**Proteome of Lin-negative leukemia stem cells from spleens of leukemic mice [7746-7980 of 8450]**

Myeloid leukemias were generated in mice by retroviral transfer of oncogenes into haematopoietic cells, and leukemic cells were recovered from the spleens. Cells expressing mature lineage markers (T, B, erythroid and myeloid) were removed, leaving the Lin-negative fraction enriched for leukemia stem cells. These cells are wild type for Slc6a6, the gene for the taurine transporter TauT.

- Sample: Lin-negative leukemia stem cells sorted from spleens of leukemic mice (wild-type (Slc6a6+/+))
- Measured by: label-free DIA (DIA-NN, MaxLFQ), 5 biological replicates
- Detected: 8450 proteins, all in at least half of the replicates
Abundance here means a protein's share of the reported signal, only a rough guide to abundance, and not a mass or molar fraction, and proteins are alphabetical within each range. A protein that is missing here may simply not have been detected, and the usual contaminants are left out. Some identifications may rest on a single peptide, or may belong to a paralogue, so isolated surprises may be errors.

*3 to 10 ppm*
- Abhd13 Protein ABHD13
- Accs 1-aminocyclopropane-1-carboxylate synthase-like protein 1
- Aldh3b1 Aldehyde dehydrogenase family 3 member B1
- Asb1 Ankyrin repeat and SOCS box protein 1
- B630019K06Rik RIKEN cDNA B630019K06 gene
- Btbd2 BTB (POZ) domain-containing 2
- C1qtnf12 Adipolin
- Ccdc66 Coiled-coil domain-containing protein 66
- Cecr2 Chromatin remodeling regulator CECR2
- Cish Cytokine-inducible SH2-containing protein
- Clstn3 Calsyntenin-3
- Col6a1 Collagen alpha-1(VI) chain
- Coq8a Atypical kinase COQ8A, mitochondrial
- Csf2rb Cytokine receptor common subunit beta
- Cspp1 Centrosome and spindle pole associated protein 1
- Cyria CYFIP-related Rac1 interactor A
- Dcaf12 DDB1- and CUL4-associated factor 12
- Ddhd1 Phospholipase DDHD1
- Dennd1c DENN domain-containing protein 1C
- Dgkg Diacylglycerol kinase gamma
- Dmxl2 DmX-like protein 2
- Dram2 DNA damage-regulated autophagy modulator protein 2
- Dtx2 Probable E3 ubiquitin-protein ligase DTX2
- E4f1 Transcription factor E4F1
- Epha2 Ephrin type-A receptor 2
- Fbxl17 F-box/LRR-repeat protein 17
- Fbxw9 F-box and WD-40 domain protein 9
- Frat2 GSK-3-binding protein FRAT2
- Gorab RAB6-interacting golgin
- Gpr180 Integral membrane protein GPR180
- H2-T24 Histocompatibility 2, T region locus 24
- Hycc2 Hyccin 2
- Ifnar1 Interferon alpha/beta receptor 1
- Ipmk Inositol polyphosphate multikinase
- Kank3 KN motif and ankyrin repeat domain-containing protein 3
- Kctd13 BTB/POZ domain-containing adapter for CUL3-mediated RhoA degradation protein 1
- Krcc1 Lysine-rich coiled-coil protein 1
- Lgalsl Galectin-related protein
- Limk1 LIM domain kinase 1
- Lins1 Protein Lines homolog 1
- Lmbrd2 G-protein coupled receptor-associated protein LMBRD2
- Mbd6 Methyl-CpG-binding domain protein 6
- Micall1 MICAL-like protein 1
- Mocos Molybdenum cofactor sulfurase
- Ms4a1 B-lymphocyte antigen CD20
- Nfil3 Nuclear factor interleukin-3-regulated protein
- Oasl2 2'-5'-oligoadenylate synthase-like protein 2
- P2ry1 P2Y purinoceptor 1
- Pals1 Protein PALS1
- Pde3b cGMP-inhibited 3',5'-cyclic phosphodiesterase 3B
- Phlda2 Pleckstrin homology-like domain family A member 2
- Plekhm2 Pleckstrin homology domain-containing family M member 2
- Ppp1r13l RelA-associated inhibitor
- Rab40c Ras-related protein Rab-40C
- Rnf115 E3 ubiquitin-protein ligase RNF115
- Rnf26 E3 ubiquitin-protein ligase RNF26
- Septin10 Septin-10
- Septin5 Septin-5
- Sfi1 Protein SFI1 homolog
- Sgsm3 Small G protein signaling modulator 3
- Sh2d5 SH2 domain-containing protein 5
- Slc19a2 Thiamine transporter 1
- Slc25a33 Solute carrier family 25 member 33
- Slc2a6 Solute carrier family 2, facilitated glucose transporter member 6
- Slc6a9 Sodium- and chloride-dependent glycine transporter 1
- Socs6 Suppressor of cytokine signaling 6
- Spire1 Protein spire homolog 1
- Spns2 Sphingosine-1-phosphate transporter SPNS2
- Tgfbr3 Transforming growth factor beta receptor type 3
- Thap4 Peroxynitrite isomerase THAP4
- Tjp3 Tight junction protein ZO-3
- Tmem238 Transmembrane protein 238
- Vezt Vezatin
- Wdr47 WD repeat-containing protein 47
- Zbtb43 Zinc finger and BTB domain-containing protein 43
- Zdhhc16 Palmitoyltransferase ZDHHC16
- Zfat Zinc finger protein ZFAT
- Zfhx3 Zinc finger homeobox protein 3
- Zfp236 Zinc finger protein 236
- Znf276 Zinc finger protein 276

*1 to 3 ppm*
- 3110001I22Rik RIKEN cDNA 3110001I22 gene
- 9430015G10Rik RIKEN cDNA 9430015G10 gene
- 9930111J21Rik1 RIKEN cDNA 9930111J21 gene 1
- Abhd18 Protein ABHD18
- Actmap Actin maturation protease
- Adam8 Disintegrin and metalloproteinase domain-containing protein 8
- Ankrd13c Ankyrin repeat domain-containing protein 13C
- Ankrd50 Ankyrin repeat domain 50
- Ano10 Anoctamin-10
- Ap1s3 AP-1 complex subunit sigma-3
- Arap2 Arf-GAP with Rho-GAP domain, ANK repeat and PH domain-containing protein 2
- Arl11 ADP-ribosylation factor-like protein 11
- Asap2 Arf-GAP with SH3 domain, ANK repeat and PH domain-containing protein 2
- Aste1 Single-strand DNA endonuclease ASTE1
- Atf6 Cyclic AMP-dependent transcription factor ATF-6 alpha
- B3gat3 Galactosylgalactosylxylosylprotein 3-beta-glucuronosyltransferase 3
- Bcdin3d RNA 5'-monophosphate methyltransferase
- Bcl11b B-cell lymphoma/leukemia 11B
- Blzf1 Golgin-45
- Casp12 Caspase-12
- Cbx6 Chromobox protein homolog 6
- Ccnd2 G1/S-specific cyclin-D2
- Ccnq Cyclin-Q
- Ccsap Centriole, cilia and spindle-associated protein
- Cd180 CD180 antigen
- Cdk16 Cyclin-dependent kinase 16
- Chi3l1 Chitinase-3-like protein 1
- Chml Rab proteins geranylgeranyltransferase component A 2
- Chst14 Carbohydrate sulfotransferase 14
- Ciao2b Cytosolic iron-sulfur assembly component 2B
- Cinp Cyclin-dependent kinase 2-interacting protein
- Ckb Creatine kinase B-type
- Cntrob Centrobin
- Cobll1 Cordon-bleu protein-like 1
- Ctss Cathepsin S
- Dapk2 Death-associated protein kinase 2
- Dcaf6 DDB1- and CUL4-associated factor 6
- Dcun1d4 DCN1-like protein 4
- Dhrs3 Short-chain dehydrogenase/reductase 3
- Dhx32 Putative pre-mRNA-splicing factor ATP-dependent RNA helicase DHX32
- Dnaaf2 Protein kintoun
- Dnajc14 DnaJ homolog subfamily C member 14
- Dnajc28 DnaJ homolog subfamily C member 28
- Dync2h1 Cytoplasmic dynein 2 heavy chain 1
- Endov Endonuclease V
- Fabp4 Fatty acid-binding protein, adipocyte
- Fam234a Protein FAM234A
- Fam53c Protein FAM53C
- Fcgr1 High affinity immunoglobulin gamma Fc receptor I
- Fcgr3 Low affinity immunoglobulin gamma Fc region receptor III
- Frmd6 FERM domain-containing protein 6
- Fzd7 Frizzled-7
- Galnt10 Polypeptide N-acetylgalactosaminyltransferase 10
- Galnt3 Polypeptide N-acetylgalactosaminyltransferase 3
- Gstm4 Glutathione S-transferase Mu 4
- Haghl Hydroxyacylglutathione hydrolase-like protein
- Hipk1 Homeodomain-interacting protein kinase 1
- Ifi203 Interferon-activable protein 203
- Ifrd1 Interferon-related developmental regulator 1
- Ift57 Intraflagellar transport protein 57 homolog
- Ighv1-31 Immunoglobulin heavy variable 1-31
- Ikbip Inhibitor of nuclear factor kappa-B kinase-interacting protein
- Ikzf3 Zinc finger protein Aiolos
- Inafm2 InaF motif-containing 2
- Inip SOSS complex subunit C
- Inpp4a Inositol polyphosphate-4-phosphatase type I A
- Irf5 Interferon regulatory factor 5
- Klhl12 Kelch-like protein 12
- L1cam Neural cell adhesion molecule L1
- Lilra6 Leukocyte immunoglobulin-like receptor, subfamily A (with TM domain), member 6
- Lipg Endothelial lipase
- Lyrm1 LYR motif-containing protein 1
- Maml3 Mastermind-2
- Map3k3 Mitogen-activated protein kinase kinase kinase 3
- Mapk8ip3 C-Jun-amino-terminal kinase-interacting protein 3
- Mcoln1 Mucolipin-1
- Mdm4 Protein Mdm4
- Mfsd12 Major facilitator superfamily domain-containing protein 12
- Mgl2 Macrophage galactose N-acetyl-galactosamine specific lectin 2 isoform i
- Mief2 Mitochondrial dynamics protein MID49
- Milr1 Allergin-1
- Mpeg1 Macrophage-expressed gene 1 protein
- Mthfd2l Bifunctional methylenetetrahydrofolate dehydrogenase/cyclohydrolase 2, mitochondrial
- Mtmr10 Myotubularin-related protein 10
- Myof Myoferlin
- Nemp2 Nuclear envelope integral membrane protein 2
- Nrp1 Neuropilin-1
- Nudt18 8-oxo-dGDP phosphatase NUDT18
- Ogfod2 2-oxoglutarate and iron-dependent oxygenase domain-containing protein 2
- Osbpl5 Oxysterol-binding protein-related protein 5
- Otulinl Inactive ubiquitin thioesterase OTULINL
- Pak6 Serine/threonine-protein kinase PAK 6
- Paqr9 Membrane progesterone receptor epsilon
- Pdia2 Protein disulfide-isomerase A2
- Pilra Paired immunoglobulin-like type 2 receptor alpha
- Plbd1 Phospholipase B-like 1
- Plek2 Pleckstrin-2
- Plekhb2 Pleckstrin homology domain-containing family B member 2
- Poli DNA polymerase iota
- Ppm1h Protein phosphatase 1H
- Pprc1 Peroxisome proliferator-activated receptor gamma coactivator-related protein 1
- Pros1 Vitamin K-dependent protein S
- Psd3 PH and SEC7 domain-containing protein 3
- Ptprs Receptor-type tyrosine-protein phosphatase S
- Q9CX25 Uncharacterized protein C10orf143 homolog
- Rab3il1 Guanine nucleotide exchange factor for Rab-3A
- Rbm12b1 RNA-binding protein 12B-A
- Rdh10 Retinol dehydrogenase 10
- Rec8 Meiotic recombination protein REC8 homolog
- Rev1 DNA repair protein REV1
- Rgcc Regulator of cell cycle RGCC
- Ripk2 Receptor-interacting serine/threonine-protein kinase 2
- Rnf34 E3 ubiquitin-protein ligase RNF34
- Rpgr X-linked retinitis pigmentosa GTPase regulator
- Rubcn Run domain Beclin-1-interacting and cysteine-rich domain-containing protein
- Senp2 Sentrin-specific protease 2
- Serping1 Plasma protease C1 inhibitor
- Slc35e2a Solute carrier family 35 member E2A
- Slc67a1 Solute carrier family 22 member 18
- Slc8a1 Sodium/calcium exchanger 1
- Snapc2 snRNA-activating protein complex subunit 2
- Sntb2 Beta-2-syntrophin
- Snx29 Sorting nexin-29
- Spc24 Kinetochore protein Spc24
- Spindoc Spindlin interactor and repressor of chromatin-binding protein
- Spred2 Sprouty-related, EVH1 domain-containing protein 2
- Spry2 Protein sprouty homolog 2
- Stau2 Double-stranded RNA-binding protein Staufen homolog 2
- Stk32c Serine/threonine-protein kinase 32C
- Taf4b Transcription initiation factor TFIID subunit 4B
- Tecpr1 Tectonin beta-propeller repeat-containing protein 1
- Tet3 Methylcytosine dioxygenase TET3
- Tgif1 Homeobox protein TGIF1
- Thap1 THAP domain-containing protein 1
- Tnfrsf26 Tumor necrosis factor receptor superfamily member 26
- Tnk2 Activated CDC42 kinase 1
- Tob2 Protein Tob2
- Trak1 Trafficking kinesin-binding protein 1
- Trim37 E3 ubiquitin-protein ligase TRIM37
- Trim8 E3 ubiquitin-protein ligase TRIM8
- Ttl Tubulin--tyrosine ligase
- U2af1l4 Splicing factor U2AF 26 kDa subunit
- Usp28 Ubiquitin carboxyl-terminal hydrolase 28
- Usp6nl USP6 N-terminal-like protein
- Vav2 Guanine nucleotide exchange factor VAV2
- Vcan Versican core protein
- Wdr25 WD repeat-containing protein 25
- Zfp160 Zinc finger protein 160
- Zfp777 Zinc finger protein 777
- Zfp866 Zinc finger protein 866
- Zfp983 Zinc finger protein 983
- Znf18 Zinc finger protein 18
- Znf526 Zinc finger protein 526
- Znf628 Zinc finger protein 628
- Zscan22 Zinc finger and SCAN domain-containing 22